Ntaq1 (Protein N-terminal glutamine amidohydrolase), Mus musculus

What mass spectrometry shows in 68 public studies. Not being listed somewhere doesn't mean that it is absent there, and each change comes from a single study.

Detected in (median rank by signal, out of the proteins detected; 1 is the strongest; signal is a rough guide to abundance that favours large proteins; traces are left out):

• corpus callosum; rank 920 of 4500 (1 study)
• ovary; rank 1600 of 7900 (1 study)
• small intestine; rank 2900 of 6900 (1 study)
• hypothalamus; rank 3200 of 7100 (3 studies, 2400 to 4200)
• naive CD8+ T cells; rank 2600 of 4300 (1 study)
• cortex; rank 3400 of 6700 (1 study)
• pancreas; rank 3600 of 7400 (2 studies, 2500 to 4600)
• hippocampus; rank 3600 of 7000 (2 studies)
• lung neutrophils; rank 2800 of 4200 (1 study)
• forearm bone; rank 3500 of 6400 (1 study)
• brain; rank 3600 of 6900 (7 studies, 2200 to 6500)
• cerebral cortex; rank 3700 of 7000 (2 studies, 3400 to 4000)
• testis; rank 4500 of 9500 (2 studies, 4400 to 4600)
• right ventricle; rank 3300 of 4800 (2 studies, 3100 to 3400)
• peritoneal macrophages; rank 4000 of 6800 (1 study)
• activated splenocytes; rank 3400 of 5000 (1 study)
• lung; rank 3800 of 6300 (3 studies, 3200 to 5300)
• left ventricle; rank 3400 of 4800 (3 studies, 2500 to 3500)
• Th2 cells; rank 4100 of 7200 (1 study)
• heart; rank 3500 of 5100 (2 studies, 3300 to 3600)
• dorsal root ganglion; rank 4600 of 8800 (2 studies, 2400 to 6800)
• CD8+ T cells; rank 4100 of 7100 (4 studies, 3900 to 4400)
• colon; rank 4800 of 9400 (2 studies, 4500 to 5200)
• γδT17 cells; rank 3900 of 6100 (1 study)
• CD4+ T cells; rank 4100 of 6600 (4 studies, 2900 to 4900)
• microglia; rank 4200 of 6500 (2 studies, 3600 to 4700)
• pancreatic islets; rank 4800 of 8500 (2 studies, 4100 to 5400)
• spleen; rank 4700 of 8300 (2 studies, 4400 to 5100)
• embryonic fibroblasts; rank 4900 of 8900 (2 studies, 4400 to 5500)
• T cells; rank 4300 of 6800 (2 studies, 4100 to 4500)
• splenic red pulp macrophages; rank 4200 of 6400 (1 study)
• pelvis; rank 4300 of 6100 (1 study)
• femur; rank 4300 of 6200 (1 study)
• striatum; rank 4800 of 7800 (1 study)
• hematopoietic progenitor cells; rank 4500 of 6600 (1 study)
• cultured microglia; rank 4700 of 7000 (1 study)
• retina; rank 5000 of 7700 (1 study)
• thalamus; rank 6200 of 8800 (1 study)

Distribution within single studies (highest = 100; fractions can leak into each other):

• dorsal root ganglion 100, dorsal spinal cord 79

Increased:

• trametinib plus nintedanib (3 days) vs untreated [secreted proteins in concentrated culture supernatant of mouse 9091 pancreatic cancer cells]: 1.8x (n=3)
• Myc knockout vs control [splenic follicular B cells from mice, sorted and activated in culture with anti-IgM and IL-4 for 24 h]: 1.9x (n=3)
• quizartinib (24 h) vs untreated [mouse Ba/F3 cells expressing FLT3-ITD with the insertion in the juxtamembrane domain]: 2.1x (n=4)
• GATA-2 -77 enhancer mutant vs wild type [FACS-sorted blood progenitor cells from mice]: 2.1x (n=3)
• 4 weeks vs 1 week of age [brain of C57BL/6J mice]: 3.5x (n=9)
• medium from Atg7 knockout adipocytes vs medium from wild type adipocytes, both on high-fat diet [medium conditioned for 24 h by gonadal white adipose tissue adipocytes from high-fat-diet-fed mice]: 1.6x (n=4)
• high-fat diet-induced obesity vs chow-fed control [inguinal white adipose tissue of adult male C57BL/6J mice]: 1.8x (n=5)
• LPS vs untreated, in ROSA control knockout cells [RAW264.7-Dox-Cas9 mouse macrophage cells with Cas9 induced by doxycycline]: 1.8x (n=3)

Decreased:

• activated vs naive [primary B cells from mouse lymph nodes]: quantified only in Naive (n=3)
• anti-CD40 + IL-4 (40 h) vs naive [B cells purified from lymph nodes of adult C57BL/6 mice]: 2.6x (n=3)
• anti-IgM + anti-CD40 (40 h) vs naive [B cells purified from lymph nodes of adult C57BL/6 mice]: 3.1x (n=3)
• anti-IgM + anti-CD40 + IL-4 (40 h) vs naive [B cells purified from lymph nodes of adult C57BL/6 mice]: 4.4x (n=3)
• anti-IgM + IL-4 (40 h) vs naive [B cells purified from lymph nodes of adult C57BL/6 mice]: 2.6x (n=3)
• adenine-induced chronic kidney disease vs control diet, both vehicle-treated [tibial bone marrow of adult male C57BL/6JCrl mice]: 1.8x (n=5)
• CD3/CD28 activation for 24 h vs non-stimulated, empty vector [primary CD4+ T cells from mice transduced with an empty vector]: 2.2x (n=4)
• CD3/CD28 activation for 48 h vs non-stimulated, empty vector [primary CD4+ T cells from mice transduced with an empty vector]: 3.6x (n=4)
• CD3/CD28 stimulation for 48 h vs not stimulated, Foxk1 knockout [CD8+ T cells from wild-type mice]: 1.8x (n=4)

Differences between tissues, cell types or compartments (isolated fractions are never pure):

• lung vs liver, ZT7 [Mus musculus nuclear extract]: 3.6x higher (n=3)